# LOC103627222, Peptidyl-prolyl cis-trans isomerase in Zea mays [B4FZZ2]

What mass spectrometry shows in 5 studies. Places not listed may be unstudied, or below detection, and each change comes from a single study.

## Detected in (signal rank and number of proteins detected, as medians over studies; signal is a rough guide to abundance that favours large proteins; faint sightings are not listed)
root (Zea mays with Herbaspirillum seropedicae): #46 of 1000 (1 study)
leaf: #80 of 1600 (2 studies, 29 to 130)
root: #110 of 1000 (3 studies, 22 to 130)

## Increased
PEG osmotic stress vs control in tolerant line — leaves of popcorn maize seedlings of the osmotic-tolerant inbred line 1824-2 — 1.9× (n=3)